## rpl3201 – Large ribosomal subunit protein eL32B, Schizosaccharomyces pombe

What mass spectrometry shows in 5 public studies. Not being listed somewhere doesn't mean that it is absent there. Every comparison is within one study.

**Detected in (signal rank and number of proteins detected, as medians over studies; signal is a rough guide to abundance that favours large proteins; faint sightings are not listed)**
* cultured cells [#190 of 1800 (4 studies, 160 to 470)]

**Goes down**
* Schizosaccharomyces pombe whole-cell lysates | phosphate-free medium for 4 h vs before starvation | 1.5×
* Schizosaccharomyces pombe whole-cell lysates | phosphate-free medium for 8 h vs before starvation | 2.7×
* Schizosaccharomyces pombe whole-cell lysates | phosphate-free medium for 12 h vs before starvation | 3.6×
* Schizosaccharomyces pombe whole-cell lysates | phosphate-free medium for 24 h vs before starvation | 5.5×